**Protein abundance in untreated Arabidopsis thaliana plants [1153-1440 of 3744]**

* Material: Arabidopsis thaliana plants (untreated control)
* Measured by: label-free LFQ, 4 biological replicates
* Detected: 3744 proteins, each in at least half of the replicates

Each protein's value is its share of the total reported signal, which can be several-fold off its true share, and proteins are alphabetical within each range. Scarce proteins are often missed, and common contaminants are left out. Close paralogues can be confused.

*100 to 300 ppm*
* 4CL1 – 4-coumarate--CoA ligase 1
* AGAL3 – Alpha-galactosidase 3
* AHB1 – Anaerobic nitrite reductase AHB1
* AMY3 – Alpha-amylase 3, chloroplastic
* AOC1 – Allene oxide cyclase 1, chloroplastic
* AOC4 – Allene oxide cyclase 4, chloroplastic
* ASE2 – Amidophosphoribosyltransferase 2, chloroplastic
* AT1G17100.1 – cytosolic heme (tetrapyrrole) binding protein 1, haem-binding protein 1
* At1g17220 – Translation initiation factor IF-2, chloroplastic
* AT1G49670.1
* At1g55450 – S-adenosyl-L-methionine-dependent methyltransferases superfamily protein
* At1g76810 – Translation initiation factor IF-2 like protein
* At3g15360 – Thioredoxin M4, chloroplastic
* At3g22850 – (thale cress) hypothetical protein
* At3g53560 – Uncharacterized protein
* At4g01870 – TolB protein-like protein
* At4g02530 – Thylakoid lumenal 16.5 kDa protein, chloroplastic
* At4g28440 – Uncharacterized protein At4g28440
* At5g06060 – Tropinone reductase homolog At5g06060
* At5g07030 – Peptidase A1 domain-containing protein
* AT5G08060.1
* AT5G17170.1 – enhancer of sos3-1
* At5g38830 – Cysteine--tRNA ligase 2, cytoplasmic
* At5g39410 – Probable mitochondrial saccharopine dehydrogenase-like oxidoreductase At5g39410
* At5g66530 – glucose-6-phosphate 1-epimerase
* BAM3 – Beta-amylase 3, chloroplastic
* CDA1 – Cytidine deaminase 1
* CPN10-2 – 10 kDa chaperonin 2, chloroplastic
* CYP20-1 – Peptidyl-prolyl cis-trans isomerase CYP20-1
* DCD – Bifunctional D-cysteine desulfhydrase/1-aminocyclopropane-1-carboxylate deaminase, mitochondrial
* DVR – Divinyl chlorophyllide a 8-vinyl-reductase, chloroplastic
* ECA1 – Calcium-transporting ATPase 1, endoplasmic reticulum-type
* EIF4G – Eukaryotic translation initiation factor 4G
* ENO1 – Enolase 1, chloroplastic
* FTSZ2-1 – Cell division protein FtsZ homolog 2-1, chloroplastic
* GATB – Glutamyl-tRNA(Gln) amidotransferase subunit B, chloroplastic/mitochondrial
* GRXS16 – Bifunctional monothiol glutaredoxin-S16, chloroplastic
* ISPF – 2-C-methyl-D-erythritol 2,4-cyclodiphosphate synthase, chloroplastic
* KAS2 – 3-oxoacyl-[acyl-carrier-protein] synthase II, chloroplastic
* LTA3 – Dihydrolipoyllysine-residue acetyltransferase component 1 of pyruvate dehydrogenase complex, mitochondrial
* MBF1A – Multiprotein-bridging factor 1a
* MORF8 – Multiple organellar RNA editing factor 8, chloroplastic/mitochondrial
* NCL – Sodium/calcium exchanger NCL
* PAP1 – Probable plastid-lipid-associated protein 1, chloroplastic
* PAT1 – Anthranilate phosphoribosyltransferase, chloroplastic
* PRP8A/PRP8B – Pre-mRNA-processing-splicing factor 8A
* RABB1C – Ras-related protein RABB1c
* RABG3F – Ras-related protein RABG3f
* SCPL49 – Serine carboxypeptidase-like 49
* SEC24B – Protein transport protein SEC24 B
* SUFE1 – SufE-like protein 1, chloroplastic/mitochondrial
* TIC62 – Protein TIC 62, chloroplastic
* TKL-2 – Transketolase-2, chloroplastic
* TMN1 – Transmembrane 9 superfamily member 1
* UGGT – UDP-glucose:glycoprotein glucosyltransferase
* VSR1 – Vacuolar-sorting receptor 1
* XPO1 – Protein EXPORTIN 1A
* ZDS1 – Zeta-carotene desaturase, chloroplastic/chromoplastic

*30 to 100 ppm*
* 4CLL7 – 4-coumarate--CoA ligase-like 7
* AARE – Acylamino-acid-releasing enzyme
* ABCI6 – ABC transporter I family member 6, chloroplastic
* ABCI8 – Iron-sulfur cluster assembly SufBD family protein ABCI8, chloroplastic
* ACBP4 – Acyl-CoA-binding domain-containing protein 4
* ACT – Agmatine coumaroyltransferase
* ADF2 – Actin-depolymerizing factor 2
* ADK2 – Adenylate kinase 3
* AGD9 – Probable ADP-ribosylation factor GTPase-activating protein AGD9
* AGP31 – Non-classical arabinogalactan protein 31
* AHASS2 – Acetolactate synthase small subunit 2, chloroplastic
* AKR2B – Ankyrin repeat domain-containing protein 2B
* ALEU – Thiol protease aleurain
* AP4M – AP-4 complex subunit mu
* ARL8A – ADP-ribosylation factor-like protein 8a
* At1g04850 – UBA domain-containing protein
* At1g08110 – Lactoylglutathione lyase
* At1g18270 – Ketose-bisphosphate aldolase class-II family protein
* At1g20050 – Probable 3-beta-hydroxysteroid-Delta(8),Delta(7)-isomerase
* At1g26850 – Probable methyltransferase PMT2
* AT1G29250.1 – INVOLVED IN rRNA PROCESSING 5
* At1g29350 – RNA polymerase II degradation factor-like protein (DUF1296)
* At1g29670 – GDSL esterase/lipase At1g29670
* At1g31730 – AP-4 complex subunit epsilon
* At1g33600 – Leucine-rich repeat (LRR) family protein
* At1g33810 – Uncharacterized protein
* AT1G36390.2 – Chloroplast GrpE 2
* AT1G56050.1
* At1g64710 – Alcohol dehydrogenase-like 4
* At1g73230 – Nascent polypeptide-associated complex subunit beta
* AT1G74910.2 – KONJAC 1
* At1g75280 – Isoflavone reductase homolog P3
* At1g76140 – Prolyl endopeptidase
* At1g78820 – EP1-like glycoprotein 1
* At1g80480 – plastid transcriptionally active 17
* At2g14880 – DM2 domain-containing protein
* At2g18110 – Elongation factor 1-delta 2
* At2g20760 – Clathrin light chain 1
* AT2G21620 – RESPONSIVE TO DESICCATION 2
* At2g35040 – MGS-like domain-containing protein
* At2g44790 – Uclacyanin-2
* AT3G11400 – eukaryotic translation initiation factor 3G1
* At3g11930 – UspA domain-containing protein
* At3g18860 – Transducin family protein / WD-40 repeat family protein
* AT3G23570.3
* AT3G44100.1
* At3g57050 – Cystathionine beta-lyase, chloroplastic
* At4g09040 – Uncharacterized protein AT4g09040
* At4g09670 – Uncharacterized oxidoreductase At4g09670
* At4g13360 – 3-hydroxyisobutyryl-CoA hydrolase-like protein 3, mitochondrial
* At4g15390 – HSR201 like protein
* AT4G16450.2
* At4g18440 – Adenylosuccinate lyase
* At4g20830 – Berberine bridge enzyme-like 19
* At4g27585 – stomatin-like protein 1
* At4g31210 – DNA topoisomerase
* At4g31340 – Uncharacterized protein At4g31340
* At4g33760 – Aspartate--tRNA ligase, chloroplastic/mitochondrial
* At4g37300 – maternal effect embryo arrest 59
* AT5G08050.1
* AT5G08570.3
* AT5G16660.2
* AT5G19780.1 – tubulin alpha-5
* At5g20160 – H/ACA ribonucleoprotein complex subunit 2
* At5g20950 – Beta-D-glucan exohydrolase-like protein
* At5g21105 – L-ascorbate oxidase
* At5g23830 – MD-2-related lipid-recognition domain-containing protein
* At5g48480 – Uncharacterized protein At5g48480
* At5g53850 – Probable bifunctional methylthioribulose-1-phosphate dehydratase/enolase-phosphatase E1
* At5g58490 – NAD-dependent epimerase/dehydratase domain-containing protein
* AT5G60160.1 – M18 aspartyl aminopeptidase2
* AXS2 – UDP-D-apiose/UDP-D-xylose synthase 2
* BCCP1 – Biotin carboxyl carrier protein of acetyl-CoA carboxylase 1, chloroplastic
* BIG3 – Brefeldin A-inhibited guanine nucleotide-exchange protein 3
* BOB1 – Protein BOBBER 1
* BXL1 – Beta-D-xylosidase 1
* CAD1 – Probable cinnamyl alcohol dehydrogenase 1
* CAND1 – Cullin-associated NEDD8-dissociated protein 1
* CBF5 – H/ACA ribonucleoprotein complex subunit 4
* CER2 – Protein ECERIFERUM 2
* CHI-B – Basic endochitinase B
* CHY1 – 3-hydroxyisobutyryl-CoA hydrolase 1
* CIB22 – NADH dehydrogenase [ubiquinone] 1 beta subcomplex subunit 9
* CKA2 – Casein kinase II subunit alpha-2
* CLMP1 – Protein CLMP1
* CLPT2 – ATP-dependent Clp protease ATP-binding subunit CLPT2, chloroplastic
* CML27 – Probable calcium-binding protein CML27
* CPK21 – Calcium-dependent protein kinase 21
* CSI1 – Protein CELLULOSE SYNTHASE INTERACTIVE 1
* CSLE1 – Cellulose synthase-like protein E1
* CSY2 – Citrate synthase 2, peroxisomal
* CSY3 – Citrate synthase 3, peroxisomal
* CUL1 – Cullin-1
* CWINV1 – Beta-fructofuranosidase, insoluble isoenzyme CWINV1
* CYOP – Probable cytosolic oligopeptidase A
* CYP19-3 – Peptidyl-prolyl cis-trans isomerase CYP19-3
* CYP79F1 – Dihomomethionine N-hydroxylase
* CYP84A1 – Cytochrome P450 84A1
* CYTC-1 – Cytochrome c-1
* DAAT – D-amino-acid transaminase, chloroplastic
* DAPB1 – 4-hydroxy-tetrahydrodipicolinate reductase 1, chloroplastic
* DDI1 – Protein DNA-DAMAGE INDUCIBLE 1
* DEGP2 – Protease Do-like 2, chloroplastic
* DJ1F – DJ-1 protein homolog F
* DRG1/DRG2 – Developmentally-regulated G-protein 1
* DRP1E – Phragmoplastin DRP1E
* DRP3A – Dynamin-related protein 3A
* DSK2B – Ubiquitin domain-containing protein DSK2b
* DXS – 1-deoxy-D-xylulose-5-phosphate synthase, chloroplastic
* ECT2 – YTH domain-containing protein ECT2
* EDD1 – Glycine--tRNA ligase, chloroplastic/mitochondrial 2
* EIF(ISO)4G2 – Eukaryotic translation initiation factor isoform 4G-2
* EMB2247 – Valine--tRNA ligase, chloroplastic/mitochondrial 2
* EMB86 – Alanine--tRNA ligase, chloroplastic/mitochondrial
* FAD6 – Omega-6 fatty acid desaturase, chloroplastic
* FAH – Fumarylacetoacetase
* FDH – 3-ketoacyl-CoA synthase 10
* FER3 – Ferritin-3, chloroplastic
* FKBP15-2 – Peptidyl-prolyl cis-trans isomerase FKBP15-2
* FLR1 – Leucine-rich repeat protein FLOR 1
* FLU – Protein FLUORESCENT IN BLUE LIGHT, chloroplastic
* FUC95A – Alpha-L-fucosidase 2
* GATA – Glutamyl-tRNA(Gln) amidotransferase subunit A, chloroplastic/mitochondrial
* GER2 – Putative GDP-L-fucose synthase 2
* GET3A – ATPase GET3A
* GLTP1 – Glycolipid transfer protein 1
* GLU2 – Ferredoxin-dependent glutamate synthase 2, chloroplastic
* GLY3 – Persulfide dioxygenase ETHE1 homolog, mitochondrial
* GPX2 – Probable glutathione peroxidase 2
* GRXS15 – Monothiol glutaredoxin-S15, mitochondrial
* GSDA – Guanosine deaminase
* GSTF6 – Glutathione S-transferase F6
* GYRA – DNA gyrase subunit A, chloroplastic/mitochondrial
* HIR3 – Hypersensitive-induced response protein 3
* HO1 – Heme oxygenase 1, chloroplastic
* HS1 – Stress-response A/B barrel domain-containing protein HS1
* IMPA4 – Importin subunit alpha-4
* IPP2 – Isopentenyl-diphosphate Delta-isomerase II, chloroplastic
* IPS3/IPS2 – Probable inositol 3-phosphate synthase isozyme 3
* JAL11 – Jacalin-related lectin 11
* LIL3.1 – Light-harvesting complex-like protein 3 isotype 1, chloroplastic
* MAP1B – Methionine aminopeptidase 1B, chloroplastic
* MPK4 – Mitogen-activated protein kinase 4
* MPPalpha2 – Probable mitochondrial-processing peptidase subunit alpha-2, chloroplastic/mitochondrial
* NADP-ME4 – NADP-dependent malic enzyme 4, chloroplastic
* NAGK – Acetylglutamate kinase, chloroplastic
* ndhH – NAD(P)H-quinone oxidoreductase subunit H, chloroplastic
* NTRC – NADPH-dependent thioredoxin reductase 3
* OVA2 – Isoleucine--tRNA ligase, chloroplastic/mitochondrial
* OVA3 – Glutamate--tRNA ligase, chloroplastic/mitochondrial
* OVA9 – Glutamine--tRNA ligase, cytoplasmic
* PAP13 – Probable plastid-lipid-associated protein 13, chloroplastic
* PAP8 – Probable plastid-lipid-associated protein 8, chloroplastic
* PAT – Bifunctional aspartate aminotransferase and glutamate/aspartate-prephenate aminotransferase
* PATL3 – Patellin-3
* PBC1 – Proteasome subunit beta type-3-A
* PCNA2 – Proliferating cell nuclear antigen 2
* PCS1 – Glutathione gamma-glutamylcysteinyltransferase 1
* PDH-E1 BETA – Pyruvate dehydrogenase E1 component subunit beta-2, chloroplastic
* PFK1 – ATP-dependent 6-phosphofructokinase 1
* PGIP1 – Polygalacturonase inhibitor 1
* PGIP2 – Polygalacturonase inhibitor 2
* PIN1 – Peptidyl-prolyl cis-trans isomerase Pin1
* PK – Pyridoxal kinase
* PP2AA3 – Serine/threonine-protein phosphatase 2A 65 kDa regulatory subunit A gamma isoform
* PPT1 – Phosphoenolpyruvate/phosphate translocator 1, chloroplastic
* PSAT2 – Phosphoserine aminotransferase 2, chloroplastic
* PSRP5 – Large ribosomal subunit protein cL37
* PUR5 – Phosphoribosylformylglycinamidine cyclo-ligase, chloroplastic
* PURA1 – Transcription factor Pur-alpha 1
* RABA4A – Ras-related protein RABA4a
* RABD2A – Ras-related protein RABD2a
* RAD23D – Ubiquitin receptor RAD23d
* RANBP1B – Ran-binding protein 1 homolog b
* RCCR – Red chlorophyll catabolite reductase, chloroplastic
* RFS6 – Probable galactinol--sucrose galactosyltransferase 6
* RH14 – DEAD-box ATP-dependent RNA helicase 14
* RH6 – DEAD-box ATP-dependent RNA helicase 6
* RPL10C – Large ribosomal subunit protein uL16x
* RPL13D – Large ribosomal subunit protein eL13x
* RPL14A – Large ribosomal subunit protein eL14z
* RPL17 – Large ribosomal subunit protein bL17c
* RPL27 – Large ribosomal subunit protein bL27c
* RPL35B – Large ribosomal subunit protein uL29y
* RPL5B – Large ribosomal subunit protein uL18y
* RPL7D – Large ribosomal subunit protein uL30w
* RPL9D – Large ribosomal subunit protein uL6x
* RPN8A – 26S proteasome non-ATPase regulatory subunit 7 homolog A
* rpoA – DNA-directed RNA polymerase subunit alpha
* rpoB – DNA-directed RNA polymerase subunit beta
* rpoC1 – DNA-directed RNA polymerase subunit beta'
* RPP1B – Large ribosomal subunit protein P1z
* RPP2A – Large ribosomal subunit protein P2z
* rps14 – Small ribosomal subunit protein uS14c
* RPS21B – Small ribosomal subunit protein eS21z
* RPS27D – Small ribosomal subunit protein eS27w
* RPS6A – Small ribosomal subunit protein eS6z
* RTNLB1 – Reticulon-like protein B1
* RTNLB3 – Reticulon-like protein B3
* SCPL35 – Serine carboxypeptidase-like 35
* SEC13B – Protein transport protein SEC13 homolog B
* SEC23B – Protein transport protein SEC23 B
* SHM2 – Serine hydroxymethyltransferase 2, mitochondrial
* SKD1 – Protein SUPPRESSOR OF K(+) TRANSPORT GROWTH DEFECT 1
* SKU5 – Monocopper oxidase-like protein SKU5
* SPP2 – Probable sucrose-phosphatase 2
* SPS1 – Sucrose-phosphate synthase 1
* STR11 – Rhodanese-like domain-containing protein 11, chloroplastic
* STR9 – Rhodanese-like domain-containing protein 9, chloroplastic
* STT3A – Dolichyl-diphosphooligosaccharide--protein glycosyltransferase subunit STT3A
* TAT – Tyrosine aminotransferase
* TIM9 – Mitochondrial import inner membrane translocase subunit TIM9
* TIP1-1 – Aquaporin TIP1-1
* TMN11 – Transmembrane 9 superfamily member 11
* TPL – Protein TOPLESS
* TPS7 – Probable alpha,alpha-trehalose-phosphate synthase [UDP-forming] 7
* TPT – Triose phosphate/phosphate translocator TPT, chloroplastic
* TRX5 – Thioredoxin H5
* UBA2 – Ubiquitin-activating enzyme E1 2
* UBP13 – Ubiquitin C-terminal hydrolase 13
* UEV1C – Ubiquitin-conjugating enzyme E2 variant 1C
* UGT71B1 – UDP-glycosyltransferase 71B1
* UGT74C1 – UDP-glycosyltransferase 74C1
* UGT74D1 – UDP-glycosyltransferase 74D1
* UGT88A1 – UDP-glycosyltransferase 88A1
* UXS4 – UDP-glucuronic acid decarboxylase 4
* VAMP722 – Vesicle-associated membrane protein 722
* VHA-F – V-type proton ATPase subunit F
* VLN4 – Villin-4
* VSR4 – Vacuolar-sorting receptor 4